**Canis lupus Stomatin like 2 (STOML2)**

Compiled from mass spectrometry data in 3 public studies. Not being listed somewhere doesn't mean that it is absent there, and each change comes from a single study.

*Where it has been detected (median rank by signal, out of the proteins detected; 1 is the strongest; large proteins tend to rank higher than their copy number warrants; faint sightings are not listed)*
• mammary tumor — #810 of 2000 (1 study)
• endothelial colony-forming cells — #2400 of 7200 (1 study)

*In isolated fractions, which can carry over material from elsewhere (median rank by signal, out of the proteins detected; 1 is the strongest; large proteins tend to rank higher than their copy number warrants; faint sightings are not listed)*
• duodenum, mucus — #940 of 3300 (1 study)